## ftsY (Signal recognition particle receptor FtsY), Bordetella pertussis

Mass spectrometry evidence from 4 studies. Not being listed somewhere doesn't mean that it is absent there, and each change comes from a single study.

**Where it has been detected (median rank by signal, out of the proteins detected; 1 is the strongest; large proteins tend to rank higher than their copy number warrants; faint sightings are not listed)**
- cultured cells — rank 830 of 1500 (3 studies, 650 to 970)

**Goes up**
- hfq deletion vs wild type, both in iron-replete medium [Bordetella pertussis Tohama I cultured in Steiner-Scholte medium]: 2.1× (n=4)
- hfq deletion vs wild type, both in iron-depleted medium [Bordetella pertussis Tohama I cultured in Steiner-Scholte medium]: quantified only in hfq mutant iron-depleted (n=4)

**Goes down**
- iron-depleted vs iron-replete medium, wild type [Bordetella pertussis Tohama I cultured in Steiner-Scholte medium]: quantified only in WT iron-replete (n=4)
- iron-depleted vs iron-replete medium, hfq mutant [Bordetella pertussis Tohama I cultured in Steiner-Scholte medium]: 1.5× (n=4)